PE P-33:0

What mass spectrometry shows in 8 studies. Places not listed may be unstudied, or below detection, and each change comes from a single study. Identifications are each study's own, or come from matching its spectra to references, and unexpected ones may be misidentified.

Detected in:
* sciatic nerve (Mus musculus) [2 studies]
* GSC 8-11 cells (Homo sapiens) [1 study]
* skeletal muscle (Homo sapiens) [1 study]
* muscle (Homo sapiens) [1 study]
* dorsal root ganglion (Mus musculus) [1 study]
* kidney (Mus musculus) [1 study]
* supraspinatus muscle (Rattus norvegicus) [1 study]
* distal colon (Rattus norvegicus) [1 study]

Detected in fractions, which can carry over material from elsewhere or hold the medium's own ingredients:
* gastrocnemius muscle, mitochondria (Rattus norvegicus) [1 study]